# Ighv8-5 (Immunoglobulin heavy variable V8-5) in Mus musculus

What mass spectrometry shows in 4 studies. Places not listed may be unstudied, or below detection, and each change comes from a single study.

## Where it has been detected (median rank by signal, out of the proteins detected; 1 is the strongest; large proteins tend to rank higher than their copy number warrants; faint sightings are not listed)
* blood plasma  #370 of 960 (3 studies, 230 to 380)
* bloodstream-form parasites (Trypanosoma brucei brucei with Mus musculus)  #2000 of 5300 (1 study)
* cerebrospinal fluid  #1200 of 1900 (1 study)

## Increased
* 12 days after Trypanosoma brucei brucei infection vs before infection, in control Black mice — blood plasma of C57BL/6 (Black) mice — 5.8x (n=3)
* 12 days after Trypanosoma brucei brucei infection vs before infection, in haptoglobin-knockout mice — blood plasma of haptoglobin-knockout mice — 5.9x (n=3)

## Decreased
* 5 days after Trypanosoma brucei brucei infection vs before infection, in control Black mice — blood plasma of C57BL/6 (Black) mice — 3.8x (n=4)